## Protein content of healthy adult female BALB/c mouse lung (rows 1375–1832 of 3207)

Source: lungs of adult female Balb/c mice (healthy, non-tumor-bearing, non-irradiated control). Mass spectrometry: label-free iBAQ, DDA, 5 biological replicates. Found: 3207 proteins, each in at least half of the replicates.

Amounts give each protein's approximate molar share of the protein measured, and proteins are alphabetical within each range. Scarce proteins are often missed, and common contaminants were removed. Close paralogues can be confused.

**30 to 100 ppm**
gene	accession	protein
Ahsa1	Q8BK64	Activator of 90 kDa heat shock protein ATPase homolog 1
Anxa9	Q9JHQ0	Annexin A9
Atl3	Q91YH5	Atlastin-3
Ckmt1	P30275	Creatine kinase U-type, mitochondrial
Crb3	Q8QZT4	Protein crumbs homolog 3
Dr1	Q91WV0	Protein Dr1
Ephx1	Q9D379	Epoxide hydrolase 1
Hyi	Q8R1F5	Putative hydroxypyruvate isomerase
Myef2	Q8C854	Myelin expression factor 2
Mzt2	Q9CQ25	Mitotic-spindle organizing protein 2
Nop16	Q9CPT5	Nucleolar protein 16
Pabpc1	P29341	Polyadenylate-binding protein 1
Psmd2	Q8VDM4	26S proteasome non-ATPase regulatory subunit 2
Sec22b	O08547	Vesicle-trafficking protein SEC22b

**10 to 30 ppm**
gene name	accession	protein
Aarsd1	Q3THG9	Alanyl-tRNA editing protein Aarsd1
Acat2	Q8CAY6	Acetyl-CoA acetyltransferase, cytosolic
Acbd5	Q5XG73	Acyl-CoA-binding domain-containing protein 5
Acly	Q91V92	ATP-citrate synthase
Acsf2	Q8VCW8	Medium-chain acyl-CoA ligase ACSF2, mitochondrial
Acss1	Q99NB1	Acetyl-coenzyme A synthetase 2-like, mitochondrial
Adsl	P54822	Adenylosuccinate lyase
Afm	O89020	Afamin
Aifm1	Q9Z0X1	Apoptosis-inducing factor 1, mitochondrial
Aldh4a1	Q8CHT0	Delta-1-pyrroline-5-carboxylate dehydrogenase, mitochondrial
Aldh9a1	Q9JLJ2	4-trimethylaminobutyraldehyde dehydrogenase
Amotl2	Q8K371	Angiomotin-like protein 2
Ankrd54	Q91WK7	Ankyrin repeat domain-containing protein 54
Anpep	P97449	Aminopeptidase N
Anxa7	Q07076	Annexin A7
Aox3	G3X982	Aldehyde oxidase 3
Ap1b1	O35643	AP-1 complex subunit beta-1
Arf4	P61750	ADP-ribosylation factor 4
Arf6	P62331	ADP-ribosylation factor 6
Arfgap2	Q99K28	ADP-ribosylation factor GTPase-activating protein 2
Arfgap3	Q9D8S3	ADP-ribosylation factor GTPase-activating protein 3
Arhgap31	A6X8Z5	Rho GTPase-activating protein 31
Arhgap6	O54834	Rho GTPase-activating protein 6
Arhgef1	Q61210	Rho guanine nucleotide exchange factor 1
Arid1b	E9Q4N7	AT-rich interactive domain-containing protein 1B
Arl8b/Arl8a	Q9CQW2	ADP-ribosylation factor-like protein 8B
Asrgl1	Q8C0M9	Isoaspartyl peptidase/L-asparaginase
Atic	Q9CWJ9	Bifunctional purine biosynthesis protein ATIC
Atp2b1	G5E829	Plasma membrane calcium-transporting ATPase 1
Atp5pb	Q9CQQ7	ATP synthase peripheral stalk subunit b, mitochondrial
Atp6v1a	P50516	V-type proton ATPase catalytic subunit A
Atp6v1b2	P62814	V-type proton ATPase subunit B, brain isoform
Atp6v1h	Q8BVE3	V-type proton ATPase subunit H
Atxn2l	Q7TQH0	Ataxin-2-like protein
Bad	Q61337	Bcl2-associated agonist of cell death
Baiap2l1	Q9DBJ3	BAR/IMD domain-containing adapter protein 2-like 1
Bcl10	Q9Z0H7	B-cell lymphoma/leukemia 10
Bcl2l13	P59017	Bcl-2-like protein 13
Bcl7c	O08664	B-cell CLL/lymphoma 7 protein family member C
Bet1l	O35153	BET1-like protein
Bin3	Q9JI08	Bridging integrator 3
Bloc1s2	Q9CWG9	Biogenesis of lysosome-related organelles complex 1 subunit 2
Bnip3l	Q9Z2F7	BCL2/adenovirus E1B 19 kDa protein-interacting protein 3-like
Bola2	Q8BGS2	BolA-like protein 2
Brk1	Q91VR8	Protein BRICK1
C3	P01027	Complement C3
Ca14	Q9WVT6	Carbonic anhydrase 14
Cacna2d1	O08532	Voltage-dependent calcium channel subunit alpha-2/delta-1
Cacybp	Q9CXW3	Calcyclin-binding protein
Camk1	Q91YS8	Calcium/calmodulin-dependent protein kinase type 1
Camk2d	Q6PHZ2	Calcium/calmodulin-dependent protein kinase type II subunit delta
Cand1	Q6ZQ38	Cullin-associated NEDD8-dissociated protein 1
Caskin2	Q8VHK1	Caskin-2
Cbfb	Q08024	Core-binding factor subunit beta
Ccdc102a	Q3TMW1	Coiled-coil domain-containing protein 102A
Ccdc9	Q8VC31	Coiled-coil domain-containing protein 9
Cct3	P80318	T-complex protein 1 subunit gamma
Cct4	P80315	T-complex protein 1 subunit delta
Cct6a	P80317	T-complex protein 1 subunit zeta
Cct7	P80313	T-complex protein 1 subunit eta
Cct8	P42932	T-complex protein 1 subunit theta
Cd40	P27512	Tumor necrosis factor receptor superfamily member 5
Cdk2ap1	O35207	Cyclin-dependent kinase 2-associated protein 1
Cdkn2aip	Q8BI72	CDKN2A-interacting protein
Cfl2	P45591	Cofilin-2
Chp1	P61022	Calcineurin B homologous protein 1
Clec1b	Q9JL99	C-type lectin domain family 1 member B
Coa5	Q99M07	Cytochrome c oxidase assembly factor 5
Comt	O88587	Catechol O-methyltransferase
Coq9	Q8K1Z0	Ubiquinone biosynthesis protein COQ9, mitochondrial
Cp	Q61147	Ceruloplasmin
Cpne1	Q8C166	Copine-1
Crtc3	Q91X84	CREB-regulated transcription coactivator 3
Csnk2b	P67871	Casein kinase II subunit beta
Cspg4	Q8VHY0	Chondroitin sulfate proteoglycan 4
Cst3	P21460	Cystatin-C
Ctsc	P97821	Dipeptidyl peptidase 1
Ctsl	P06797	Procathepsin L
Cuedc1	Q8R3V6	CUE domain-containing protein 1
Cux1	P53564	Homeobox protein cut-like 1
Cwc27	Q3TKY6	Spliceosome-associated protein CWC27 homolog
Cxcl12	P40224	Stromal cell-derived factor 1
Cyp2b19	O55071	Cytochrome P450 2B19
Cyp4b1	Q64462	Cytochrome P450 4B1
Cyrib	Q921M7	CYFIP-related Rac1 interactor B
Dab2	P98078	Disabled homolog 2
Dad1	P61804	Dolichyl-diphosphooligosaccharide--protein glycosyltransferase subunit DAD1
Dcps	Q9DAR7	m7GpppX diphosphatase
Dctn1	O08788	Dynactin subunit 1
Dctn6	Q9WUB4	Dynactin subunit 6
Dcxr	Q91X52	L-xylulose reductase
Ddi2	A2ADY9	Protein DDI1 homolog 2
Ddost	O54734	Dolichyl-diphosphooligosaccharide--protein glycosyltransferase 48 kDa subunit
Ddx21	Q9JIK5	Nucleolar RNA helicase 2
Ddx6	P54823	Probable ATP-dependent RNA helicase DDX6
Diaph1	O08808	Protein diaphanous homolog 1
Dlat	Q8BMF4	Dihydrolipoyllysine-residue acetyltransferase component of pyruvate dehydrogenase complex, mitochondrial
Dld	O08749	Dihydrolipoyl dehydrogenase, mitochondrial
Dnaja2	Q9QYJ0	DnaJ homolog subfamily A member 2
Dnajb11	Q99KV1	DnaJ homolog subfamily B member 11
Dnajb12	Q9QYI4	DnaJ homolog subfamily B member 12
Dnajb6	O54946	DnaJ homolog subfamily B member 6
Dnajc2	P54103	DnaJ homolog subfamily C member 2
Dnm1l	Q8K1M6	Dynamin-1-like protein
Dnpep	Q9Z2W0	Aspartyl aminopeptidase
Dpp4	P28843	Dipeptidyl peptidase 4
Dpy30	Q99LT0	Protein dpy-30 homolog
Dtna	Q9D2N4	Dystrobrevin alpha
Dync1h1	Q9JHU4	Cytoplasmic dynein 1 heavy chain 1
Ear1	P97426	Eosinophil cationic protein 1
Ear2	P97425	Eosinophil cationic protein 2
Ebp	P70245	3-beta-hydroxysteroid-Delta(8),Delta(7)-isomerase
Eci2	Q9WUR2	Enoyl-CoA delta isomerase 2
Ecm1	Q61508	Extracellular matrix protein 1
Eif2s3x/Eif2s3y	Q9Z0N1	Eukaryotic translation initiation factor 2 subunit 3, X-linked
Eif3a	P23116	Eukaryotic translation initiation factor 3 subunit A
Eif4a2	P10630	Eukaryotic initiation factor 4A-II
Eif4g1	Q6NZJ6	Eukaryotic translation initiation factor 4 gamma 1
Eif5b	Q05D44	Eukaryotic translation initiation factor 5B
Elavl1	P70372	ELAV-like protein 1
Eloa	Q8CB77	Elongin-A
Eloc	P83940	Elongin-C
Emb	P21995	Embigin
Eml1	Q05BC3	Echinoderm microtubule-associated protein-like 1
Enpp4	Q8BTJ4	Bis(5'-adenosyl)-triphosphatase enpp4
Erg	P81270	Transcriptional regulator ERG
Etfdh	Q921G7	Electron transfer flavoprotein-ubiquinone oxidoreductase, mitochondrial
Exosc6	Q8BTW3	Exosome complex component MTR3
F2	P19221	Prothrombin
Fam114a1	Q9D281	Protein Noxp20
Fam50a/Fam50b	Q9WV03	Protein FAM50A
Fas	P25446	Tumor necrosis factor receptor superfamily member 6
Fcgrt	Q61559	IgG receptor FcRn large subunit p51
Fdps	Q920E5	Farnesyl pyrophosphate synthase
Fhl3	Q9R059	Four and a half LIM domains protein 3
Fhod1	Q6P9Q4	FH1/FH2 domain-containing protein 1
Fmr1	P35922	Fragile X messenger ribonucleoprotein 1
Fubp1	Q91WJ8	Far upstream element-binding protein 1
G6pdx	Q00612	Glucose-6-phosphate 1-dehydrogenase X
Gab1	Q9QYY0	GRB2-associated-binding protein 1
Gadd45gip1	Q9CR59	Large ribosomal subunit protein mL64
Gatad2b	Q8VHR5	Transcriptional repressor p66-beta
Gbp1	Q01514	Guanylate-binding protein 1
Gcc2	Q8CHG3	GRIP and coiled-coil domain-containing protein 2
Gclm	O09172	Glutamate--cysteine ligase regulatory subunit
Gfra2	O08842	GDNF family receptor alpha-2
Git1	Q68FF6	ARF GTPase-activating protein GIT1
Glg1	Q61543	Golgi apparatus protein 1
Glrx5	Q80Y14	Glutaredoxin-related protein 5, mitochondrial
Gmfg	Q9ERL7	Glia maturation factor gamma
Gnai3	Q9DC51	Guanine nucleotide-binding protein G(i) subunit alpha-3
Gnao1	P18872	Guanine nucleotide-binding protein G(o) subunit alpha
Gnas	P63094	Guanine nucleotide-binding protein G(s) subunit alpha isoforms short
Gns	Q8BFR4	N-acetylglucosamine-6-sulfatase
Golga4	Q91VW5	Golgin subfamily A member 4
Golga7	Q91W53	Golgin subfamily A member 7
Golim4	Q8BXA1	Golgi integral membrane protein 4
Got1	P05201	Aspartate aminotransferase, cytoplasmic
Gp1bb	P56400	Platelet glycoprotein Ib beta chain
Gp5	O08742	Platelet glycoprotein V
Gpalpp1	Q69ZC8	GPALPP motifs-containing protein 1
Gpatch11	Q3UFS4	G patch domain-containing protein 11
Gpd1	P13707	Glycerol-3-phosphate dehydrogenase [NAD(+)], cytoplasmic
Grhpr	Q91Z53	Glyoxylate reductase/hydroxypyruvate reductase
Gstk1	Q9DCM2	Glutathione S-transferase kappa 1
Gstt3	Q99L20	Glutathione S-transferase theta-3
Gtf2f2	Q8R0A0	General transcription factor IIF subunit 2
Gucy1a1	Q9ERL9	Guanylate cyclase soluble subunit alpha-1
Gucy1b1	O54865	Guanylate cyclase soluble subunit beta-1
H2-Ea	P04224	H-2 class II histocompatibility antigen, E-K alpha chain
Hagh	Q99KB8	Hydroxyacylglutathione hydrolase, mitochondrial
Hip1	Q8VD75	Huntingtin-interacting protein 1
Hnrnph2	P70333	Heterogeneous nuclear ribonucleoprotein H2
Hnrnpul2	Q00PI9	Heterogeneous nuclear ribonucleoprotein U-like protein 2
Hpgd	Q8VCC1	15-hydroxyprostaglandin dehydrogenase [NAD(+)]
Hras	Q61411	GTPase HRas
Hscb	Q8K3A0	Iron-sulfur cluster co-chaperone protein HscB
Hsd11b1	P50172	11-beta-hydroxysteroid dehydrogenase 1
Hsd17b11	Q9EQ06	Estradiol 17-beta-dehydrogenase 11
Iah1	Q9DB29	Isoamyl acetate-hydrolyzing esterase 1 homolog
Igfbp2	P47877	Insulin-like growth factor-binding protein 2
Immt	Q8CAQ8	MICOS complex subunit Mic60
Ing5	Q9D8Y8	Inhibitor of growth protein 5
Itga2b	Q9QUM0	Integrin alpha-IIb
Itga8	A2ARA8	Integrin alpha-8
Itgb3	O54890	Integrin beta-3
Ivd	Q9JHI5	Isovaleryl-CoA dehydrogenase, mitochondrial
Jph2	Q9ET78	Junctophilin-2
Kank2	Q8BX02	KN motif and ankyrin repeat domain-containing protein 2
Kiaa1671	Q8BRV5	Uncharacterized protein KIAA1671
Klc2	O88448	Kinesin light chain 2
Klf13	Q9JJZ6	Krueppel-like factor 13
Kpna4	O35343	Importin subunit alpha-3
Lama4	P97927	Laminin subunit alpha-4
Lamb1	P02469	Laminin subunit beta-1
Lap3	Q9CPY7	Cytosol aminopeptidase
Lemd2	Q6DVA0	LEM domain-containing protein 2
Lims1	Q99JW4	LIM and senescent cell antigen-like-containing domain protein 1
Lman2	Q9DBH5	Vesicular integral-membrane protein VIP36
Lonp1	Q8CGK3	Lon protease homolog, mitochondrial
Lpcat1	Q3TFD2	Lysophosphatidylcholine acyltransferase 1
Lrrc1	Q80VQ1	Leucine-rich repeat-containing protein 1
Lrrc47	Q505F5	Leucine-rich repeat-containing protein 47
Lrrc57	Q9D1G5	Leucine-rich repeat-containing protein 57
Lsm14a	Q8K2F8	Protein LSM14 homolog A
Lsm4	Q9QXA5	U6 snRNA-associated Sm-like protein LSm4
Lsm8	Q6ZWM4	U6 snRNA-associated Sm-like protein LSm8
Ltbp2	O08999	Latent-transforming growth factor beta-binding protein 2
Lyn	P25911	Tyrosine-protein kinase Lyn
Lyrm7	Q9DA03	Complex III assembly factor LYRM7
Macroh2a2	Q8CCK0	Core histone macro-H2A.2
Maoa	Q64133	Amine oxidase [flavin-containing] A
Map1b	P14873	Microtubule-associated protein 1B
Map7	O88735	Ensconsin
Mapk1	P63085	Mitogen-activated protein kinase 1
Max	P28574	Protein max
Mbnl2	Q8C181	Muscleblind-like protein 2
Mcee	Q9D1I5	Methylmalonyl-CoA epimerase, mitochondrial
Mdp1	Q9D967	Magnesium-dependent phosphatase 1
Me1	P06801	NADP-dependent malic enzyme
Mgst3	Q9CPU4	Glutathione S-transferase 3, mitochondrial
Mia2	Q91ZV0	Melanoma inhibitory activity protein 2
Mlf1	Q9QWV4	Myeloid leukemia factor 1
Mmab	Q9D273	Corrinoid adenosyltransferase MMAB
Mpp1	P70290	55 kDa erythrocyte membrane protein
Mrpl40	Q9Z2Q5	Large ribosomal subunit protein mL40
Mrtfb	P59759	Myocardin-related transcription factor B
Mt2	P02798	Metallothionein-2
Mtch2	Q791V5	Mitochondrial carrier homolog 2
Mtss1	Q8R1S4	Protein MTSS 1
Mtss2	Q6P9S0	Protein MTSS 2
Mug1	P28665	Murinoglobulin-1
Myh10	Q61879	Myosin-10
Myh11	O08638	Myosin-11
Myo1b	P46735	Unconventional myosin-Ib
Naca	P70670	Nascent polypeptide-associated complex subunit alpha, muscle-specific form
Nampt	Q99KQ4	Nicotinamide phosphoribosyltransferase
Nans	Q99J77	N-acetylneuraminate-9-phosphate synthase
Napa	Q9DB05	Alpha-soluble NSF attachment protein
Nars1	Q8BP47	Asparagine--tRNA ligase, cytoplasmic
Nde1	Q9CZA6	Nuclear distribution protein nudE homolog 1
Ndufb4	Q9CQC7	NADH dehydrogenase [ubiquinone] 1 beta subcomplex subunit 4
Ndufb9	Q9CQJ8	NADH dehydrogenase [ubiquinone] 1 beta subcomplex subunit 9
Necap2	Q9D1J1	Adaptin ear-binding coat-associated protein 2
Nectin2	P32507	Nectin-2
Nelfe	P19426	Negative elongation factor E
Niban1	Q3UW53	Protein Niban 1
Nid2	O88322	Nidogen-2
Nipsnap2	O55126	Protein NipSnap homolog 2
Nmt1	O70310	Glycylpeptide N-tetradecanoyltransferase 1
Nol7	Q9D7Z3	U3 small nucleolar RNA-associated protein NOL7
Nop56	Q9D6Z1	Nucleolar protein 56
Npnt	Q91V88	Nephronectin
Nqo2	Q9JI75	Ribosyldihydronicotinamide dehydrogenase [quinone]
Nrf1	Q9WU00	Nuclear respiratory factor 1
Nrp1	P97333	Neuropilin-1
Nt5e	Q61503	5'-nucleotidase
Nudcd2	Q9CQ48	NudC domain-containing protein 2
Nudt9	Q8BVU5	ADP-ribose pyrophosphatase, mitochondrial
Nufip2	Q5F2E7	FMR1-interacting protein NUFIP2
Nup58	Q8R332	Nucleoporin p58/p45
Pa2g4	P50580	Proliferation-associated protein 2G4
Pafah1b1	P63005	Platelet-activating factor acetylhydrolase IB subunit beta
Pafah1b3	Q61205	Platelet-activating factor acetylhydrolase IB subunit alpha1
Paics	Q9DCL9	Bifunctional phosphoribosylaminoimidazole carboxylase/phosphoribosylaminoimidazole succinocarboxamide synthetase
Paip1	Q8VE62	Polyadenylate-binding protein-interacting protein 1
Palld	Q9ET54	Palladin
Parvb	Q9ES46	Beta-parvin
Pc	Q05920	Pyruvate carboxylase, mitochondrial
Pcbd1	P61458	Pterin-4-alpha-carbinolamine dehydratase
Pcbd2	Q9CZL5	Pterin-4-alpha-carbinolamine dehydratase 2
Pccb	Q99MN9	Propionyl-CoA carboxylase beta chain, mitochondrial
Pcna	P17918	Proliferating cell nuclear antigen
Pdcl3	Q8BVF2	Phosducin-like protein 3
Pdlim4	P70271	PDZ and LIM domain protein 4
Pdlim7	Q3TJD7	PDZ and LIM domain protein 7
Pdxk	Q8K183	Pyridoxal kinase
Pfdn1	Q9CWM4	Prefoldin subunit 1
Pfdn5	Q9WU28	Prefoldin subunit 5
Pgm1	Q9D0F9	Phosphoglucomutase-1
Phax	Q9JJT9	Phosphorylated adapter RNA export protein
Phf5a	P83870	PHD finger-like domain-containing protein 5A
Phldb1	Q6PDH0	Pleckstrin homology-like domain family B member 1
Phldb2	Q8K1N2	Pleckstrin homology-like domain family B member 2
Pir	Q9D711	Pirin
Pitpna	P53810	Phosphatidylinositol transfer protein alpha isoform
Plcb3	P51432	1-phosphatidylinositol 4,5-bisphosphate phosphodiesterase beta-3
Plpbp	Q9Z2Y8	Pyridoxal phosphate homeostasis protein
Plscr3	Q9JIZ9	Phospholipid scramblase 3
Pnp	P23492	Purine nucleoside phosphorylase
Pof1b	Q8K4L4	Protein POF1B
Pon1	P52430	Serum paraoxonase/arylesterase 1
Ppfibp1	Q8C8U0	Liprin-beta-1
Ppie	Q9QZH3	Peptidyl-prolyl cis-trans isomerase E
Ppif	Q99KR7	Peptidyl-prolyl cis-trans isomerase F, mitochondrial
Ppm1b	P36993	Protein phosphatase 1B
Ppm1g	Q61074	Protein phosphatase 1G
Ppp2ca/Ppp2cb	P63330	Serine/threonine-protein phosphatase 2A catalytic subunit alpha isoform
Ppt1	O88531	Palmitoyl-protein thioesterase 1
Prdx3	P20108	Thioredoxin-dependent peroxide reductase, mitochondrial
Prkra	Q9WTX2	Interferon-inducible double-stranded RNA-dependent protein kinase activator A
Procr	Q64695	Endothelial protein C receptor
Prps1	Q9D7G0	Ribose-phosphate pyrophosphokinase 1
Prrc2a	Q7TSC1	Protein PRRC2A
Psap	Q61207	Prosaposin
Psma4	Q9R1P0	Proteasome subunit alpha type-4
Psmb6	Q60692	Proteasome subunit beta type-6
Psmb9	P28076	Proteasome subunit beta type-9
Psmc5	P62196	26S proteasome regulatory subunit 8
Psmd1	Q3TXS7	26S proteasome non-ATPase regulatory subunit 1
Ptgis	O35074	Prostacyclin synthase
Ptgr1	Q91YR9	Prostaglandin reductase 1
Ptk7	Q8BKG3	Inactive tyrosine-protein kinase 7
Ptpa	P58389	Serine/threonine-protein phosphatase 2A activator
Pycard	Q9EPB4	Apoptosis-associated speck-like protein containing a CARD
Pygm	Q9WUB3	Glycogen phosphorylase, muscle form
Rab35	Q6PHN9	Ras-related protein Rab-35
Rab5b	P61021	Ras-related protein Rab-5B
Rab8a	P55258	Ras-related protein Rab-8A
Rap2a	Q80ZJ1	Ras-related protein Rap-2a
Rap2c/Rap2b	Q8BU31	Ras-related protein Rap-2c
Rbm10	Q99KG3	RNA-binding protein 10
Rbm42	Q91V81	RNA-binding protein 42
Rbms2	Q8VC70	RNA-binding motif, single-stranded-interacting protein 2
Rilp	Q5ND29	Rab-interacting lysosomal protein
Rnf114	Q9ET26	E3 ubiquitin-protein ligase RNF114
Rnpep	Q8VCT3	Aminopeptidase B
Rpl14	Q9CR57	Large ribosomal subunit protein eL14
Rpl15	Q9CZM2	Large ribosomal subunit protein eL15
Rpl19	P84099	Large ribosomal subunit protein eL19
Rpl21	O09167	Large ribosomal subunit protein eL21
Rpl26	P61255	Large ribosomal subunit protein uL24
Rpl28	P41105	Large ribosomal subunit protein eL28
Rps15a	P62245	Small ribosomal subunit protein uS8
Rps16	P14131	Small ribosomal subunit protein uS9
Rps19bp1	Q8C6B9	Active regulator of SIRT1
Rps23	P62267	Small ribosomal subunit protein uS12
Rps6	P62754	Small ribosomal subunit protein eS6
Rrp1	P56183	Ribosomal RNA processing protein 1 homolog A
Rybp	Q8CCI5	RING1 and YY1-binding protein
S100g	P97816	Protein S100-G
Safb2	Q80YR5	Scaffold attachment factor B2
Sar1b	Q9CQC9	Small COPII coat GTPase SAR1B
Sars1	P26638	Serine--tRNA ligase, cytoplasmic
Scamp1	Q8K021	Secretory carrier-associated membrane protein 1
Scamp3	O35609	Secretory carrier-associated membrane protein 3
Scarf2	P59222	Scavenger receptor class F member 2
Sdc4	O35988	Syndecan-4
Sec13	Q9D1M0	Protein SEC13 homolog
Selenom	Q8VHC3	Selenoprotein M
Sephs1	Q8BH69	Selenide, water dikinase 1
Septin4	P28661	Septin-4
Septin9	Q80UG5	Septin-9
Serpinb1a	Q9D154	Leukocyte elastase inhibitor A
Sf3a1	Q8K4Z5	Splicing factor 3A subunit 1
Sf3b1	Q99NB9	Splicing factor 3B subunit 1
Sfr1	Q8BP27	Swi5-dependent recombination DNA repair protein 1 homolog
Sgta	Q8BJU0	Small glutamine-rich tetratricopeptide repeat-containing protein alpha
Sh3bp1	P55194	SH3 domain-binding protein 1
Shank3	Q4ACU6	SH3 and multiple ankyrin repeat domains protein 3
She	Q8BSD5	SH2 domain-containing adapter protein E
Sirpa	P97797	Tyrosine-protein phosphatase non-receptor type substrate 1
Skt	A2AQ25	Sickle tail protein
Slc4a1	P04919	Band 3 anion transport protein
Slco2a1	Q9EPT5	Solute carrier organic anion transporter family member 2A1
Sltm	Q8CH25	SAFB-like transcription modulator
Smarcc2	Q6PDG5	SWI/SNF complex subunit SMARCC2
Smarce1	O54941	SWI/SNF-related matrix-associated actin-dependent regulator of chromatin subfamily E member 1
Smtnl2	Q8CI12	Smoothelin-like protein 2
Snd1	Q78PY7	Staphylococcal nuclease domain-containing protein 1
Snrpd1	P62315	Small nuclear ribonucleoprotein Sm D1
Sort1	Q6PHU5	Sortilin
Sp100	O35892	Nuclear autoantigen Sp-100
Spart	Q8R1X6	Spartin
Sqor	Q9R112	Sulfide:quinone oxidoreductase, mitochondrial
Sqstm1	Q64337	Sequestosome-1
Sra1	Q80VJ2	Steroid receptor RNA activator 1
Srl	Q7TQ48	Sarcalumenin
Stam2	O88811	Signal transducing adapter molecule 2
Stim1	P70302	Stromal interaction molecule 1
Stk26	Q99JT2	Serine/threonine-protein kinase 26
Stoml2	Q99JB2	Stomatin-like protein 2, mitochondrial
Stx16	Q8BVI5	Syntaxin-16
Stx17	Q9D0I4	Syntaxin-17
Suclg2	Q9Z2I8	Succinate--CoA ligase [GDP-forming] subunit beta, mitochondrial
Sumo1	P63166	Small ubiquitin-related modifier 1
Supt4h1b/Supt4h1a	Q9Z199	Transcription elongation factor SPT4-B
Syncrip	Q7TMK9	Heterogeneous nuclear ribonucleoprotein Q
Synpo	Q8CC35	Synaptopodin
Tacstd2	Q8BGV3	Tumor-associated calcium signal transducer 2
Taf7	Q9R1C0	Transcription initiation factor TFIID subunit 7
Taf8	Q9EQH4	Transcription initiation factor TFIID subunit 8
Tbcb	Q9D1E6	Tubulin-folding cofactor B
Tbcel	Q8C5W3	Tubulin-specific chaperone cofactor E-like protein
Terf2ip	Q91VL8	Telomeric repeat-binding factor 2-interacting protein 1
Thbs1	P35441	Thrombospondin-1
Thoc7	Q7TMY4	THO complex subunit 7 homolog
Thumpd1	Q99J36	THUMP domain-containing protein 1
Thyn1	Q91YJ3	Thymocyte nuclear protein 1
Timm44	O35857	Mitochondrial import inner membrane translocase subunit TIM44
Timm9	Q9WV98	Mitochondrial import inner membrane translocase subunit Tim9
Tinagl1	Q99JR5	Tubulointerstitial nephritis antigen-like
Tjap1	Q9DCD5	Tight junction-associated protein 1
Tmcc3	Q8R310	Transmembrane and coiled-coil domain protein 3
Tmed10	Q9D1D4	Transmembrane emp24 domain-containing protein 10
Tmem119	Q8R138	Transmembrane protein 119
Tmem256	Q5F285	Transmembrane protein 256
Tmod2	Q9JKK7	Tropomodulin-2
Tmx1	Q8VBT0	Thioredoxin-related transmembrane protein 1
Tmx3	Q8BXZ1	Protein disulfide-isomerase TMX3
Tnip2	Q99JG7	TNFAIP3-interacting protein 2
Tnnc1	P19123	Troponin C, slow skeletal and cardiac muscles
Tns3	Q5SSZ5	Tensin-3
Tomm70	Q9CZW5	Mitochondrial import receptor subunit TOM70
Triobp	Q99KW3	TRIO and F-actin-binding protein
Tsfm	Q9CZR8	Elongation factor Ts, mitochondrial
Tsn	Q62348	Translin
Tuba4a	P68368	Tubulin alpha-4A chain
Twf1	Q91YR1	Twinfilin-1
Ube2f	Q9CY34	NEDD8-conjugating enzyme UBE2F
Ubxn7	Q6P5G6	UBX domain-containing protein 7
Uqcc2	Q9CQY6	Ubiquinol-cytochrome c reductase complex assembly factor 2
Uso1	Q9Z1Z0	General vesicular transport factor p115
Usp5	P56399	Ubiquitin carboxyl-terminal hydrolase 5
Vamp4	O70480	Vesicle-associated membrane protein 4
Vps25	Q9CQ80	Vacuolar protein-sorting-associated protein 25
Vps29	Q9QZ88	Vacuolar protein sorting-associated protein 29
Vps4a	Q8VEJ9	Vacuolar protein sorting-associated protein 4A
Vti1a	O89116	Vesicle transport through interaction with t-SNAREs homolog 1A
Vwf	Q8CIZ8	von Willebrand factor
Wfdc2	Q9DAU7	WAP four-disulfide core domain protein 2
Wipf1	Q8K1I7	WAS/WASL-interacting protein family member 1
Wtap	Q9ER69	Pre-mRNA-splicing regulator WTAP
Xdh	Q00519	Xanthine dehydrogenase/oxidase
Yars1	Q91WQ3	Tyrosine--tRNA ligase, cytoplasmic
Yy1	Q00899	Transcriptional repressor protein YY1
Zc3h11a	Q6NZF1	Zinc finger CCCH domain-containing protein 11A
Zc3h14	Q8BJ05	Zinc finger CCCH domain-containing protein 14
Zc3h15	Q3TIV5	Zinc finger CCCH domain-containing protein 15
Zc3h4	Q6ZPZ3	Zinc finger CCCH domain-containing protein 4
Zcchc8	Q9CYA6	Zinc finger CCHC domain-containing protein 8
Zfand2b	Q91X58	AN1-type zinc finger protein 2B
Zfand6	Q9DCH6	AN1-type zinc finger protein 6
Zwint	Q9CQU5	Outer kinetochore KNL1 complex subunit ZWINT